## Exudate peptides from pork loin stored at 4 °C for 15 days compared with fresh (Sus scrofa domesticus)

Loin steaks from crossbred, castrated male pigs were chilled at 4 °C for 15 days, by which time they were spoiled. Their drip was compared with drip collected at cutting. The naturally occurring peptides below 10 kDa were analysed without enzyme digestion and assigned to the proteins they derive from.

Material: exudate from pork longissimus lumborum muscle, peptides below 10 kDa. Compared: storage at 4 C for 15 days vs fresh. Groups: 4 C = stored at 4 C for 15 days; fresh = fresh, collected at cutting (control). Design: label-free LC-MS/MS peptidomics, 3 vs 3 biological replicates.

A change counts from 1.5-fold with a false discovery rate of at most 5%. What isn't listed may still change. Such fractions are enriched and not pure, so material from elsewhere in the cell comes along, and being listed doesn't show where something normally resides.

Of 93 proteins compared, 18 were higher and 46 lower in “4 C” than in “fresh”.

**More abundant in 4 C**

| gene | protein name | fold change | same direction in |
| --- | --- | --- | --- |
| ALDOA | Fructose-bisphosphate aldolase | 110× | 3/3 |
| TPM1 | Tropomyosin alpha-1 chain | 71× | 3/3 |
| MYL1 | Myosin light chain 1 | 66× | 3/3 |
| ENO3 | 2-phospho-D-glycerate hydro-lyase | 20× | 3/3 |
| CA3 | Carbonic anhydrase 3 | 20× | 3/3 |
| TPI1 | Triosephosphate isomerase | 10× | 3/3 |
| LDHA | L-lactate dehydrogenase A chain | 8.5× | 3/3 |
| PGK1 | Phosphoglycerate kinase 1 | 7.9× | 3/3 |
| ENO1 | 2-phospho-D-glycerate hydro-lyase | 6.3× | 3/3 |
| AK1 | Adenylate kinase isoenzyme 1 | 5.8× | 3/3 |
| AHNAK | AHNAK nucleoprotein | 5.3× | 3/3 |
| PARK7 | Maillard deglycase | 4.5× | 3/3 |
| MYH7 | Myosin-7 | 4.5× | 3/3 |
| PLIN4 | Perilipin 4 | 3.8× | 3/3 |
| MYOZ2 | Calsarcin 1 | 3.7× | 3/3 |
| PGAM2 | Phosphoglycerate mutase | 3.4× | 3/3 |
| PGM1 | Phosphoglucomutase 1 | 3.3× | 3/3 |
| TNNI1 | Troponin I | 2.5× | 3/3 |

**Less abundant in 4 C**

| symbol | protein | fold change | same direction in |
| --- | --- | --- | --- |
| DES | Desmin | 130× | 3/3 |
| A0A286ZIE2 | Uncharacterized protein | 92× | 2/2 |
| AMPD1 | AMP deaminase | 91× | 3/3 |
| LDB3 | Uncharacterized protein | 56× | 3/3 |
| MYOZ3 | Myozenin 3 | 27× | 3/3 |
| CACNA1S | Voltage-dependent L-type calcium channel subunit alpha | 22× | 3/3 |
| PDLIM3 | PDZ and LIM domain protein 3 | 17× | 3/3 |
| MB | Myoglobin | 13× | 3/3 |
| CMYA5 | Cardiomyopathy associated 5 | 13× | 3/3 |
| TNNT3 | Troponin T, fast skeletal muscle | 13× | 3/3 |
| MYH4 | Myosin-4 | 12× | 3/3 |
| NEB | Nebulin | 11× | 3/3 |
| TCAP | Telethonin | 10× | 3/3 |
| PPP1R1A | Protein phosphatase 1 regulatory inhibitor subunit 1A | 9.3× | 3/3 |
| SYNPO2 | Synaptopodin 2 | 6.2× | 3/3 |
| ACTB | Actin, cytoplasmic 1 | 5.1× | 2/2 |
| HBB/HBE1 | Hemoglobin subunit beta | 5× | 2/2 |
| MYLPF | Myosin light chain, phosphorylatable, fast skeletal muscle | 3.1× | 3/3 |
| ACTA1 | Actin, alpha skeletal muscle | 2.6× | 3/3 |

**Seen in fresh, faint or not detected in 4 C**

| symbol | protein | replicates detected |
| --- | --- | --- |
| GYG1 | Glycogenin 1 | 3/3 |
| MYOM1 | Myomesin 1 | 3/3 |
| NDUFA4 | Cytochrome c oxidase subunit NDUFA4 | 3/3 |
| HMGN3 | High mobility group nucleosome-binding domain-containing protein 3 | 3/3 |
| MYOT | Uncharacterized protein | 3/3 |
| HDGF | Heparin binding growth factor | 3/3 |
| HSPB6 | Heat shock protein family B (small) member 6 | 3/3 |
| SNX2 | Sorting nexin-2 | 3/3 |
| EEF1A1 | Elongation factor 1-alpha | 3/3 |
| PPP1R2 | Uncharacterized protein | 3/3 |
| MAPT | Microtubule-associated protein | 3/3 |
| SERBP1 | SERPINE1 mRNA binding protein 1 | 3/3 |
| NES | Nestin | 3/3 |
| PBXIP1 | Pre-B-cell leukemia transcription factor-interacting protein 1 isoform 1 | 3/3 |
| EIF3G | Eukaryotic translation initiation factor 3 subunit G | 3/3 |
| CAVIN4 | Muscle-restricted coiled-coil protein | 3/3 |
| SMYD1 | SET and MYND domain containing 1 | 3/3 |
| EIF1 | Eukaryotic translation initiation factor 1 | 3/3 |
| PCBP1 | Uncharacterized protein | 3/3 |
| TNNT1 | Troponin T, slow skeletal muscle | 3/3 |
| JPT1 | Jupiter microtubule associated homolog 1 | 3/3 |
| LOC100156325 | SERPIN domain-containing protein | 3/3 |
| PRRC2A | Proline rich coiled-coil 2A | 3/3 |
| UBFD1 | Ubiquitin family domain containing 1 | 3/3 |
| A0A287B262 | HMA domain-containing protein | 3/3 |
| PHKG1 | Phosphorylase kinase | 3/3 |
| SVIL | Supervillin | 3/3 |

Aldolase A, tropomyosin, myosin light chain 1, enolase 3 and lactate dehydrogenase A contribute far more peptides after storage. Fragments of desmin, AMP deaminase, LDB3 and myoglobin are among those that fall most. These shifts reflect peptide generation and further breakdown in the drip, not protein content of the muscle.